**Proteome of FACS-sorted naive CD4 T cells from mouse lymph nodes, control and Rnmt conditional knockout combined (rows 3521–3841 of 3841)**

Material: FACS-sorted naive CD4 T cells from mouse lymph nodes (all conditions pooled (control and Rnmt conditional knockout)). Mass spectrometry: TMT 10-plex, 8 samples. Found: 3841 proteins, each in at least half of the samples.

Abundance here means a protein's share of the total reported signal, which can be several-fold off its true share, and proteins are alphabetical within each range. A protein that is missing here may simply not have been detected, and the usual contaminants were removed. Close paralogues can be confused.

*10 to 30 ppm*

• Abcb8
• Abcd4
• Abcg3
• Abl1
• Acp1
• Acsl3
• Aggf1
• Aida
• Aim2
• Aimp1
• Alg2
• Ambra1
• Amdhd2
• Ankmy2
• Ankrd11
• Ankzf1
• Arap2
• Arfgap1
• Arl2
• As3mt
• Asf1a
• Atg2a
• Atr
• Btla
• Camkk2
• Cdc16
• Cdk7
• Cenpv
• Cfl1
• Ciao2a
• Cnot6l
• Cnst
• Comp
• Crk
• Cul4a
• Cyb5r4
• Cyth2
• Dcp2
• Dctn3
• Dcun1d2
• Dcun1d3
• Dgkq
• Dhodh
• Dnaaf10
• Dph1
• Dpy19l1
• Ece2
• Eme2
• Erc1
• Fars2
• Fbxo28
• Fgd3
• Fv4
• Fyco1
• Gk
• Gopc
• Gpat4/Gpat3
• Gtpbp8
• Hirip3
• Hps3
• Hspa1a/Hspa1b/Hspa1l
• Hus1
• Ice1
• Igfbp4
• Ints8
• Ipo11
• Irf3
• Jmjd1c
• Kat2a
• Kdm5a
• Klf2
• Leng8
• Letmd1
• Limd1
• Lonp2
• Lrrc14
• Lrrc40
• Ltn1
• Lypla2
• Mafk/Mafg
• Mecr
• Micall1
• Mrpl58
• Mthfsd
• Ndufb9
• Nelfb
• Nepro
• Nfyc
• Noc3l
• Nsa2
• Nsun6
• Ovca2
• Pafah1b3
• Pc
• Pex5
• Pigo
• Pitpnm2
• Pofut1
• Polg
• Polr3f/Prl5a1
• Ppm1k
• Prag1
• Prex1
• Prickle3
• Psen1
• Pusl1
• Qtrt2
• R3hcc1l
• Rabep1
• Raf1
• Rbm28
• Rbm43
• Rinl
• Rnf34
• Rps6kb1
• Sfswap
• Shkbp1
• Slc28a2
• Slc44a2
• Spata6
• Srfbp1
• Stxbp5
• Surf2
• Taf11
• Taf1d
• Taf6l
• Tamm41
• Tbc1d13
• Tdp2
• Tdrd3
• Tdrkh
• Tfrc
• Tgm2
• Tial1
• Tmc6
• Tmem209
• Top3b
• Trappc11
• Trmt10c
• Tsen34
• Tspyl1
• Uap1
• Usp10
• Vps41
• Vps45
• Wdr41
• Wdr59
• Xiap
• Ybx3
• Znf280d

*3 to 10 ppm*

• Aacs
• Aar2
• Abcb1a/Abcb1b/Abcb6/…
• Actc1/Actg2/Acta1/…
• Akr1c13
• Ankrd28
• Ankrd54
• Arap1
• Arl6ip6
• Atg2b
• Atp9b
• Atxn1l
• Bach2
• Btf3
• Capn15
• Cd27
• Cdt1
• Cep250
• Cep78
• Chkb
• Clec16a
• Clpp
• Cnn3
• Cpsf4
• Ctsa
• Degs1
• Dennd11
• Dhrs4
• Dmxl1
• Dnajb2
• Dpp9
• Dus4l
• Dusp11
• Ehhadh
• Eif1b/Eif1
• Elf4
• Ext2
• Fbxo3
• Fchsd2
• Fibp
• Flywch1
• Ggact
• Gorasp1
• Gstt2
• Guf1
• H1-5
• Hook1
• Icam1
• Impact
• Ing1
• Jmjd6
• Kctd12
• Kmt5a
• Kmt5c
• Kpna2
• Kyat1
• Lfng
• LRWD1
• Man2a2
• Matk
• Mbip
• Mcph1
• Med1
• Med14
• Mkrn2
• Mnt
• Mon1a
• Mrps2
• Mrtfa
• Mtmr2
• Mtrf1l
• Naa10
• Nedd9
• Nfyb
• Nnt
• Orai1
• Otud6b
• Padi2
• Paxip1
• Pbx2
• Phax
• Pih1d1
• Pitpnb
• Plekhg2
• Plekhm1
• Pofut2
• Polr1h
• Ppm1m
• Ppme1
• Ppt1
• Prcp
• Preb
• Prmt5
• Ptpn22
• Pus10
• Rabgef1
• Rasgrp1
• Rassf1
• Rhot1
• Rnaseh2c
• Rragc/Rragd
• Rsl24d1
• Sacs
• Sec24a
• Shoc2
• Slc25a46
• Slc29a1
• Smurf2
• Snap47
• Snx17
• Sord
• Spast
• Spty2d1
• Stim2
• Stk11ip
• Sugp2
• Taok2
• Tbl1x
• Tf
• Thtpa
• Thumpd3
• Tia1
• Tigd2
• Tmem33
• Trim14
• Trim30a
• Trmt2a
• Ubl7
• Ubr3
• Ufsp2
• Usp1
• Vamp2
• Vamp3
• Vps50
• Yju2
• Yrdc
• Zbtb1
• Zc3h12a
• Zfand2b
• Znf451
• Znf511

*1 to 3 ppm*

• Abcc10
• Castor1/Castor2
• Cep162
• Chp1
• Dok1
• Fam118a
• Gpn3
• Gpsm1
• Gtf2h4
• Hypk
• Inf2
• Ing3
• Itga4
• Itga6
• Mtfr1l
• Mtx2
• Nr2c2ap
• Ppp1r10
• Rasal1
• Rcbtb1
• Rnf169
• Timm23
• Znrf2

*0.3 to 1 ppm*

• Ifi208
• Kifbp
• Setd5
• Tbpl1
• Zw10

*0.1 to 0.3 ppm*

• Cables2
• Rasa2